# Leaf metabolites in rice (Oryza sativa, Kitaake) overexpressing myo-inositol 3-phosphate synthase versus wild type, 6 h without salt

Transgenic Kitaake rice overexpressing RINO1, the rice gene for myo-inositol 3-phosphate synthase, under an actin promoter was compared with wild-type plants. The enzyme catalyses the first step of myo-inositol biosynthesis from glucose 6-phosphate. Fourth leaves of 8-day-old plants were harvested 6 h after transfer to nutrient solution without NaCl and analysed by GC-TOF-MS.

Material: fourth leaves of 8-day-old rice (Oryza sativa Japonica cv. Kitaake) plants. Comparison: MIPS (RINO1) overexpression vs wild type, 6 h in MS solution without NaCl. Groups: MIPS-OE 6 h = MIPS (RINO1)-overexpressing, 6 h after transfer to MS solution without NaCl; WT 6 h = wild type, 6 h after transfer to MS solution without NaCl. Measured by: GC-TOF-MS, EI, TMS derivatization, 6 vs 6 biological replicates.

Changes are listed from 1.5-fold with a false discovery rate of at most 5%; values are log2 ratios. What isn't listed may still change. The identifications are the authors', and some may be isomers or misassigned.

Of 90 compounds tested, 2 were higher and 1 lower in “MIPS-OE 6 h” than in “WT 6 h”.

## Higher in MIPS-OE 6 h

| compound | log2 ratio |
| --- | --- |
| myo-Inositol | +1.2 |
| Gluconic acid | +0.9 |

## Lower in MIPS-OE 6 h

| name | log2 ratio |
| --- | --- |
| Octacosanoic acid | -0.8 |

myo-Inositol, the end product of the pathway that starts with this enzyme, shows the largest increase at 2.3-fold.